Title: clfA (Clumping factor A), Staphylococcus aureus [A0A0H2XG16]

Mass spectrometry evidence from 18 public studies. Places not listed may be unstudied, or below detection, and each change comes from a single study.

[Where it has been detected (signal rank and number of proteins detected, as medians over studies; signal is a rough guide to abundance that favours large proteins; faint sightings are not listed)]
- cultured cells | no. 340 of 1500 (11 studies, middle half 200 to 750)

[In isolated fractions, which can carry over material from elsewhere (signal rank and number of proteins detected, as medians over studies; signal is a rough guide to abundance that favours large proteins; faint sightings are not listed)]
- cultured cells, cell surface | no. 87 of 560 (1 study)
- cultured cells, culture medium | no. 90 of 550 (4 studies, 43 to 160)

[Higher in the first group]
- stationary phase vs exponential phase, in Staphylococcus aureus NCTC8325 cultures in Mueller-Hinton broth: 3.8-fold (n=4)
- 6 µM L15 (5 h) vs DMSO, in Staphylococcus aureus USA300 Lac (JE2) cells: 3.4-fold (n=4)
- 6 h vs 3 h of growth, in cells of Staphylococcus aureus USA300 LAC grown in TSB: 1.6-fold (n=4)
- 16 h vs 3 h of growth, in cells of Staphylococcus aureus USA300 LAC grown in TSB: 3.4-fold (n=4)
- cefazolin (16 µg/mL) vs untreated, in Staphylococcus aureus USA300 JE2 cultures in BHI broth: 2.9-fold (n=3)
- growth in milk vs growth on bovine serum, in Staphylococcus aureus JE2 (MRSA) cultures grown on agar: 19-fold (n=5)
- TiO2 nanotube surface vs plain 3D-printed titanium surface, in Staphylococcus aureus NCTC 8325 bacteria adhered to 3D-printed Ti-6Al-4V ELI surfaces for 8 h: 1.6-fold (n=3)

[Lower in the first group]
- xdrA mutant vs wild type, stationary phase (15 h), in secreted proteins (TCA-precipitated culture supernatant) of Staphylococcus aureus USA300 LAC grown in TSB for 15 h: 1.7-fold (n=3)
- monensin-resistant mutant 1 vs susceptible parent strain, in Staphylococcus aureus USA300 JE2 strains grown in Mueller-Hinton broth: 2.4-fold (n=2)
- monensin-resistant mutant 2 vs susceptible parent strain, in Staphylococcus aureus USA300 JE2 strains grown in Mueller-Hinton broth: 8.7-fold (n=2)
- monensin-resistant mutant 3 vs susceptible parent strain, in Staphylococcus aureus USA300 JE2 strains grown in Mueller-Hinton broth: 2.6-fold (n=2)
- monensin-resistant mutant 4 vs susceptible parent strain, in Staphylococcus aureus USA300 JE2 strains grown in Mueller-Hinton broth: 9.1-fold (n=2)
- 3.13 µM I16 vs DMSO, exponential phase, in Staphylococcus aureus NCTC 8325 cultures in exponential growth phase: 1.6-fold (n=3)
- growth on bovine serum vs growth on BHI, in Staphylococcus aureus JE2 (MRSA) cultures grown on agar: 16-fold (n=5)

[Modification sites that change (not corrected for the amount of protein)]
- S209 phosphorylation (Q2G015): stp deletion vs wild type, both at pH 5.5, in Staphylococcus aureus NCTC 8325 cells: 4.7-fold higher (n=4)